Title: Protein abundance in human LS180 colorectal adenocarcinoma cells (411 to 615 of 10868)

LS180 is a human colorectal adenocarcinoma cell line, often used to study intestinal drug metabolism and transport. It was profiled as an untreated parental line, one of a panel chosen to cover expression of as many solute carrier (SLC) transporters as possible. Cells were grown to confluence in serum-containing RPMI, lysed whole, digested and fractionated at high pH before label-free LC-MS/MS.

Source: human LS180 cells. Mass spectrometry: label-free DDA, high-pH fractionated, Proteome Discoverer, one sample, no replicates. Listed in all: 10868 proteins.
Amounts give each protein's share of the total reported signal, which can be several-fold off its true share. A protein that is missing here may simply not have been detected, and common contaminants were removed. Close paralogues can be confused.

Symbol,Accession,Description,Share (%)
HSD17B10,Q99714,3-hydroxyacyl-CoA dehydrogenase type-2,0.05
OLA1,Q9NTK5,Obg-like ATPase 1,0.05
PSMC6,P62333,26S proteasome regulatory subunit 10B,0.05
ADH5,P11766,Alcohol dehydrogenase class-3,0.05
CNDP2,Q96KP4,Cytosolic non-specific dipeptidase,0.05
LIMA1,Q9UHB6,LIM domain and actin-binding protein 1,0.05
ATP5F1C,P36542,"ATP synthase F(1) complex subunit gamma, mitochondrial",0.05
ALDH1B1,P30837,"Aldehyde dehydrogenase X, mitochondrial",0.049
CTTN,Q14247,Src substrate cortactin,0.049
ESYT1,Q9BSJ8,Extended synaptotagmin-1,0.049
RPL11,P62913,Large ribosomal subunit protein uL5,0.049
SNRNP70,P08621,U1 small nuclear ribonucleoprotein 70 kDa,0.049
LMAN2,Q12907,Vesicular integral-membrane protein VIP36,0.049
YBX1,P67809,Y-box-binding protein 1,0.049
USP7,Q93009,Ubiquitin carboxyl-terminal hydrolase 7,0.049
MAT2A,P31153,S-adenosylmethionine synthase isoform type-2,0.049
COPG1,Q9Y678,Coatomer subunit gamma-1,0.048
RCC1,P18754,Regulator of chromosome condensation,0.048
USP14,P54578,Ubiquitin carboxyl-terminal hydrolase 14,0.048
HSPA4L,O95757,Heat shock 70 kDa protein 4L,0.048
TPP2,P29144,Tripeptidyl-peptidase 2,0.048
ALDOA,P04075,Fructose-bisphosphate aldolase A,0.048
PREP,P48147,Prolyl endopeptidase,0.048
HSPB1,P04792,Heat shock protein beta-1,0.048
RPL35A,P18077,Large ribosomal subunit protein eL33,0.048
PNP,P00491,Purine nucleoside phosphorylase,0.048
STMN1,P16949,Stathmin,0.048
PLCB3,Q01970,"1-phosphatidylinositol 4,5-bisphosphate phosphodiesterase beta-3",0.048
MACF1,Q9UPN3,"Microtubule-actin cross-linking factor 1, isoforms 1/2/3/4/5",0.048
FH,P07954,"Fumarate hydratase, mitochondrial",0.048
HNRNPA0,Q13151,Heterogeneous nuclear ribonucleoprotein A0,0.048
SELENBP1,Q13228,Methanethiol oxidase,0.048
PRDX5,P30044,"Peroxiredoxin-5, mitochondrial",0.047
PCK2,Q16822,"Phosphoenolpyruvate carboxykinase [GTP], mitochondrial",0.047
XRN2,Q9H0D6,5'-3' exoribonuclease 2,0.047
HYOU1,Q9Y4L1,Hypoxia up-regulated protein 1,0.047
ACTR2,P61160,Actin-related protein 2,0.047
CRYZ,Q08257,Quinone oxidoreductase,0.047
YWHAB,P31946,14-3-3 protein beta/alpha,0.047
PSMD13,Q9UNM6,26S proteasome non-ATPase regulatory subunit 13,0.046
C1QBP,Q07021,"Complement component 1 Q subcomponent-binding protein, mitochondrial",0.046
SYNE2,Q8WXH0,Nesprin-2,0.046
MYL6,P60660,Myosin light polypeptide 6,0.046
CKAP4,Q07065,Cytoskeleton-associated protein 4,0.046
EIF4G2,P78344,Eukaryotic translation initiation factor 4 gamma 2,0.046
SMC3,Q9UQE7,Structural maintenance of chromosomes protein 3,0.046
PPP2R1A,P30153,Serine/threonine-protein phosphatase 2A 65 kDa regulatory subunit A alpha isoform,0.046
HSD17B12,Q53GQ0,Very-long-chain 3-oxoacyl-CoA reductase,0.046
SFN,P31947,14-3-3 protein sigma,0.046
GSTK1,Q9Y2Q3,Glutathione S-transferase kappa 1,0.046
HINT1,P49773,Adenosine 5'-monophosphoramidase HINT1,0.045
LTA4H,P09960,Leukotriene A-4 hydrolase,0.045
TUBA4A,P68366,Tubulin alpha-4A chain,0.045
U2AF2,P26368,Splicing factor U2AF 65 kDa subunit,0.045
CACYBP,Q9HB71,Calcyclin-binding protein,0.045
USO1,O60763,General vesicular transport factor p115,0.045
WARS1,P23381,"Tryptophan--tRNA ligase, cytoplasmic",0.045
FAM120A,Q9NZB2,Constitutive coactivator of PPAR-gamma-like protein 1,0.045
MACROH2A1,O75367,Core histone macro-H2A.1,0.045
NANS,Q9NR45,N-acetylneuraminate-9-phosphate synthase,0.044
RPS23,P62266,Small ribosomal subunit protein uS12,0.044
TTLL12,Q14166,Tubulin--tyrosine ligase-like protein 12,0.044
VPS35,Q96QK1,Vacuolar protein sorting-associated protein 35,0.044
SNRPB,P14678,Small nuclear ribonucleoprotein-associated proteins B and B',0.044
GEMIN5,Q8TEQ6,Gem-associated protein 5,0.044
RPL31,P62899,Large ribosomal subunit protein eL31,0.044
NOP58,Q9Y2X3,Nucleolar protein 58,0.044
RPL35,P42766,Large ribosomal subunit protein uL29,0.044
PSMB1,P20618,Proteasome subunit beta type-1,0.044
SEPTIN9,Q9UHD8,Septin-9,0.044
EWSR1,Q01844,RNA-binding protein EWS,0.044
RPS17,P08708,Small ribosomal subunit protein eS17,0.044
ARCN1,P48444,Coatomer subunit delta,0.043
PSMD3,O43242,26S proteasome non-ATPase regulatory subunit 3,0.043
PGM2,Q96G03,Phosphopentomutase,0.043
MIF,P14174,Macrophage migration inhibitory factor,0.043
DSTN,P60981,Destrin,0.043
ELAVL1,Q15717,ELAV-like protein 1,0.043
MLEC,Q14165,Malectin,0.043
PYCR1,P32322,"Pyrroline-5-carboxylate reductase 1, mitochondrial",0.043
CAPRIN1,Q14444,Caprin-1,0.043
RAD23B,P54727,UV excision repair protein RAD23 homolog B,0.042
RCN1,Q15293,Reticulocalbin-1,0.042
SQOR,Q9Y6N5,"Sulfide:quinone oxidoreductase, mitochondrial",0.042
HNRNPH1,P31943,Heterogeneous nuclear ribonucleoprotein H,0.042
AKR1A1,P14550,Aldo-keto reductase family 1 member A1,0.042
AKR1B1,P15121,Aldo-keto reductase family 1 member B1,0.042
HADHB,P55084,"Trifunctional enzyme subunit beta, mitochondrial",0.042
EIF2S2,P20042,Eukaryotic translation initiation factor 2 subunit 2,0.042
EPB41L2,O43491,Band 4.1-like protein 2,0.041
SEC16A,O15027,Protein transport protein Sec16A,0.041
ETFA,P13804,"Electron transfer flavoprotein subunit alpha, mitochondrial",0.041
PSAP,P07602,Prosaposin,0.041
TECR,Q9NZ01,Very-long-chain enoyl-CoA reductase,0.041
ETHE1,O95571,"Persulfide dioxygenase ETHE1, mitochondrial",0.041
STRAP,Q9Y3F4,Serine-threonine kinase receptor-associated protein,0.041
TUBB,P07437,Tubulin beta chain,0.041
ALCAM,Q13740,CD166 antigen,0.041
SMC1A,Q14683,Structural maintenance of chromosomes protein 1A,0.041
PSMC3,P17980,26S proteasome regulatory subunit 6A,0.041
PSME2,Q9UL46,Proteasome activator complex subunit 2,0.041
GPD2,P43304,"Glycerol-3-phosphate dehydrogenase, mitochondrial",0.041
HP1BP3,Q5SSJ5,Heterochromatin protein 1-binding protein 3,0.041
CDC42,P60953,Cell division control protein 42 homolog,0.041
CORO1B,Q9BR76,Coronin-1B,0.041
PAFAH1B3,Q15102,Platelet-activating factor acetylhydrolase IB subunit alpha1,0.04
BCLAF1,Q9NYF8,Bcl-2-associated transcription factor 1,0.04
DEK,P35659,Protein DEK,0.04
CPNE3,O75131,Copine-3,0.04
DLD,P09622,"Dihydrolipoyl dehydrogenase, mitochondrial",0.04
ME2,P23368,"NAD-dependent malic enzyme, mitochondrial",0.04
TRIM25,Q14258,E3 ubiquitin/ISG15 ligase TRIM25,0.04
RPS6KA1,Q15418,Ribosomal protein S6 kinase alpha-1,0.04
GLOD4,Q9HC38,Glyoxalase domain-containing protein 4,0.04
PDCD11,Q14690,Protein RRP5 homolog,0.04
SLC25A5,P05141,ADP/ATP translocase 2,0.04
UBE2N,P61088,Ubiquitin-conjugating enzyme E2 N,0.04
MARS1,P56192,"Methionine--tRNA ligase, cytoplasmic",0.04
SUCLG2,Q96I99,"Succinate--CoA ligase [GDP-forming] subunit beta, mitochondrial",0.04
DDX39B,Q13838,Spliceosome RNA helicase DDX39B,0.04
CORO1C,Q9ULV4,Coronin-1C,0.04
FDPS,P14324,Farnesyl pyrophosphate synthase,0.04
USP5,P45974,Ubiquitin carboxyl-terminal hydrolase 5,0.039
PUF60,Q9UHX1,Poly(U)-binding-splicing factor PUF60,0.039
TES,Q9UGI8,Testin,0.039
ASS1,P00966,Argininosuccinate synthase,0.039
CHD4,Q14839,Chromodomain-helicase-DNA-binding protein 4,0.039
LBR,Q14739,Delta(14)-sterol reductase LBR,0.039
CHORDC1,Q9UHD1,Cysteine and histidine-rich domain-containing protein 1,0.039
CLUH,O75153,Clustered mitochondria protein homolog,0.039
PSMC4,P43686,26S proteasome regulatory subunit 6B,0.039
IGF2R,P11717,Cation-independent mannose-6-phosphate receptor,0.039
PSPC1,Q8WXF1,Paraspeckle component 1,0.039
GLO1,Q04760,Lactoylglutathione lyase,0.039
STOML2,Q9UJZ1,"Stomatin-like protein 2, mitochondrial",0.039
NHERF1,O14745,Na(+)/H(+) exchange regulatory cofactor NHE-RF1,0.039
LASP1,Q14847,LIM and SH3 domain protein 1,0.038
NAT10,Q9H0A0,RNA cytidine acetyltransferase,0.038
DIS3,Q9Y2L1,Exosome complex exonuclease RRP44,0.038
SNRPD3,P62318,Small nuclear ribonucleoprotein Sm D3,0.038
CKAP5,Q14008,Cytoskeleton-associated protein 5,0.038
DBI,P07108,Acyl-CoA-binding protein,0.038
RPL29,P47914,Large ribosomal subunit protein eL29,0.038
VAPA,Q9P0L0,Vesicle-associated membrane protein-associated protein A,0.038
EIF3E,P60228,Eukaryotic translation initiation factor 3 subunit E,0.038
CRYBG1,Q9Y4K1,Beta/gamma crystallin domain-containing protein 1,0.038
ECPAS,Q5VYK3,Proteasome adapter and scaffold protein ECM29,0.038
FLII,Q13045,Protein flightless-1 homolog,0.038
LETM1,O95202,Mitochondrial proton/calcium exchanger protein,0.038
LMO7,Q8WWI1,LIM domain only protein 7,0.037
NNT,Q13423,"NAD(P) transhydrogenase, mitochondrial",0.037
PSMA5,P28066,Proteasome subunit alpha type-5,0.037
S100A14,Q9HCY8,Protein S100-A14,0.037
ANXA5,P08758,Annexin A5,0.037
SLC25A24,Q6NUK1,Mitochondrial adenyl nucleotide antiporter SLC25A24,0.037
TRIM4,Q9C037,E3 ubiquitin-protein ligase TRIM4,0.037
RBMX,P38159,"RNA-binding motif protein, X chromosome",0.037
EIF5A,P63241,Eukaryotic translation initiation factor 5A-1,0.037
CDC37,Q16543,Hsp90 co-chaperone Cdc37,0.037
PSMB5,P28074,Proteasome subunit beta type-5,0.036
UQCRC1,P31930,"Cytochrome b-c1 complex subunit 1, mitochondrial",0.036
NSF,P46459,Vesicle-fusing ATPase,0.036
S100A16,Q96FQ6,Protein S100-A16,0.036
ANP32B,Q92688,Acidic leucine-rich nuclear phosphoprotein 32 family member B,0.036
DECR1,Q16698,"2,4-dienoyl-CoA reductase [(3E)-enoyl-CoA-producing], mitochondrial",0.036
ACAT1,P24752,"Acetyl-CoA acetyltransferase, mitochondrial",0.036
PRDX4,Q13162,Peroxiredoxin-4,0.036
NAMPT,P43490,Nicotinamide phosphoribosyltransferase,0.036
OGDH,Q02218,2-oxoglutarate dehydrogenase complex component E1,0.036
YWHAG,P61981,14-3-3 protein gamma,0.036
ALDH1A1,P00352,Aldehyde dehydrogenase 1A1,0.036
SEPTIN2,Q15019,Septin-2,0.036
ERP29,P30040,Endoplasmic reticulum resident protein 29,0.035
RRM1,P23921,Ribonucleoside-diphosphate reductase large subunit,0.035
CALU,O43852,Calumenin,0.035
NSUN2,Q08J23,RNA cytosine C(5)-methyltransferase NSUN2,0.035
CBR1,P16152,Carbonyl reductase [NADPH] 1,0.035
ACSL3,O95573,Fatty acid CoA ligase Acsl3,0.035
EML4,Q9HC35,Echinoderm microtubule-associated protein-like 4,0.035
PDHA1,P08559,"Pyruvate dehydrogenase E1 component subunit alpha, somatic form, mitochondrial",0.035
TOP2B,Q02880,DNA topoisomerase 2-beta,0.035
YWHAH,Q04917,14-3-3 protein eta,0.035
GMDS,O60547,"GDP-mannose 4,6 dehydratase",0.035
DIAPH1,O60610,Protein diaphanous homolog 1,0.035
SRSF3,P84103,Serine/arginine-rich splicing factor 3,0.035
ATP5PB,P24539,"ATP synthase peripheral stalk subunit b, mitochondrial",0.035
EIF3D,O15371,Eukaryotic translation initiation factor 3 subunit D,0.035
RTN4,Q9NQC3,Reticulon-4,0.035
EIF3I,Q13347,Eukaryotic translation initiation factor 3 subunit I,0.035
SUB1,P53999,Activated RNA polymerase II transcriptional coactivator p15,0.035
POLR2A,P24928,DNA-directed RNA polymerase II subunit RPB1,0.035
MYH14,Q7Z406,Myosin-14,0.035
RANGAP1,P46060,Ran GTPase-activating protein 1,0.034
OSBP,P22059,Oxysterol-binding protein 1,0.034
BCAP31,P51572,B-cell receptor-associated protein 31,0.034
CCAR2,Q8N163,Cell cycle and apoptosis regulator protein 2,0.034
UGP2,Q16851,UTP--glucose-1-phosphate uridylyltransferase,0.034
CAPZA1,P52907,F-actin-capping protein subunit alpha-1,0.034
PSMA3,P25788,Proteasome subunit alpha type-3,0.034
COX4I1,P13073,"Cytochrome c oxidase subunit 4 isoform 1, mitochondrial",0.034
DLST,P36957,"Dihydrolipoyllysine-residue succinyltransferase component of 2-oxoglutarate dehydrogenase complex, mitochondrial",0.034
TIMM44,O43615,Mitochondrial import inner membrane translocase subunit TIM44,0.034
RALY,Q9UKM9,RNA-binding protein Raly,0.034
ANXA7,P20073,Annexin A7,0.034
SMC2,O95347,Structural maintenance of chromosomes protein 2,0.034